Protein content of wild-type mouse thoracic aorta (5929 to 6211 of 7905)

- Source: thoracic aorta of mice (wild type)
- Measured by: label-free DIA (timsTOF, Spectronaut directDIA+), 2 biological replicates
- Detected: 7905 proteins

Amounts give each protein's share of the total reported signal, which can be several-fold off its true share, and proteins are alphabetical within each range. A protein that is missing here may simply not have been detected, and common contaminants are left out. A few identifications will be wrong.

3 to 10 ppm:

- Acvrl1
- Adck5
- Alg3
- Alkbh5
- Amotl1
- Amy1
- Amz2
- Ankrd28
- Anxa9
- Ap4b1
- Apba3
- Apbb2
- Apoc1
- Arfgef1
- Arhgap22
- Arrdc1
- Asb2
- Atat1
- Atg2b
- B3galt1
- B4gat1
- Babam1
- Bbs9
- Bicd1
- Bola3
- C1galt1
- C9orf72
- Ca8
- Camlg
- Casp9
- Cblb
- Ccdc186
- Ccnk
- Cdc27
- Cdc34
- Cdk17
- Cdk2
- Chl1
- Chmp7
- Cibar1
- Clp1
- Col8a1
- Cops8
- Cox7a1
- Crlf1
- Crybg3
- Csdc2
- Ctu1
- Ctu2
- Cyb5d2
- Daam2
- Dcun1d2
- Ddx54
- Deptor
- Dgkd
- Dipk2a
- Dis3l2
- Dmxl2
- Dpm3
- Dusp12
- Dync2i2
- Dync2li1
- Eed
- Ehmt2
- Eif1ad13
- Emg1
- Enpp2
- Eps8
- Ercc2
- Ercc3
- Eva1b
- Fam151b
- Fam3a
- Fbxo38
- Fbxw5
- Fcgr1
- Flrt2
- Foxp1
- Frmd4b
- Ftsj3
- Fyb1
- Galns
- Gas1
- Gas2l1
- Gdap2
- Gipc2
- Gja4
- Gja5
- Gkap1
- Gla
- Gm42957
- Gm49510
- Gnl3l
- Gpat3
- Gprasp1
- Gsdma
- H2-DMa
- Habp4
- Hk3
- Hmcn1
- Hmg20a
- Hpf1
- Hycc2
- Ifi35
- Ifit2
- Ighv11-1
- Ighv7-1
- Ighv7-3
- Ighv8-12
- Igkv6-14
- Il17d
- Impdh1
- Ints8
- Ints9
- Ipo13
- Itga11
- Jam2
- Kctd12b
- Lect2
- Leng8
- Lipt1
- Loxl4
- Lrrc15
- Lsg1
- Maf1
- Maff
- Map3k2
- Map4k2
- Marcksl1
- Mcm7
- Mdn1
- Med12
- Med16
- Mettl9
- Mgrn1
- Micu2
- Mideas
- Miga2
- Mocs1
- Mospd1
- Mroh1
- Mrpl10
- Mrpl20
- Mrpl46
- Mrps21
- Msantd2
- Msl2
- Mtg1
- Mthfr
- Mtus1
- Mypn
- Naa30
- Naaa
- Ncald
- Ndufaf5
- Nedd9
- Nfat5
- Nfx1
- Ngp
- Nod1
- Nosip
- Nras
- Nsmaf
- Ntf3
- Ntpcr
- Nubpl
- Oma1
- P01675 Ig kappa chain V-VI region XRPC 44
- Parg
- Pbdc1
- Pcsk5
- Pde4dip
- Pex11b
- Pex16
- Phactr4
- Phax
- Pheta2
- Phf6
- Pias1
- Pla2g6
- Plekha6
- Pno1
- Pof1b
- Polr3f
- Ppfibp2
- Ppm1k
- Ppp1r10
- Ppp1r13l
- Ppp3r1
- Prkcb
- Psd
- Psen1
- Pus1
- Q9CYI0 Protein Njmu-R1
- Qrich1
- Qrsl1
- Rabif
- Rassf2
- Rcbtb1
- Rcc1l
- Reps1
- Retreg2
- Retsat
- Rfc1
- Rhag
- Ring1
- Ripk2
- Rnf126
- Rngtt
- Ror2
- Rragb
- S100a9
- Sap30l
- Sec11c
- Sema4b
- Sema5a
- Sgf29
- Shox2
- Sik2
- Slc25a44
- Slc25a45
- Slc30a5
- Slc35a2
- Slc5a3
- Smarcal1
- Smarcd1
- Smpd1
- Snrk
- Snx21
- Soat1
- Sp110
- Spryd3
- Srbd1
- Srcap
- Taf2
- Taf6
- Tanc2
- Tbc1d22a
- TCAIM
- Tlr2
- Tmem41a
- Tmem50a
- Tmem63b
- Tnfrsf11b
- Tnfsfm13
- Tnrc6c
- Trak1
- Treml1
- Trim34a
- Trmt1l
- Tsc2
- Tsen34
- Tspan8
- Ttc27
- Tub
- Txnl4a
- Ubr7
- Ubxn7
- Uhrf2
- Unc80
- Unc93b1
- Urgcp
- Usp16
- Usp3
- Usp48
- Utp20
- Vamp4
- Vangl1
- Vrk2
- Wars2
- Wdr4
- Wdr83
- Wtap
- Xrcc4
- Zc3h4
- Zdhhc17
- Zer1
- Zfp384
- Zfyve27
- Zmym2
- Znf622
- Znf638
- Zyg11b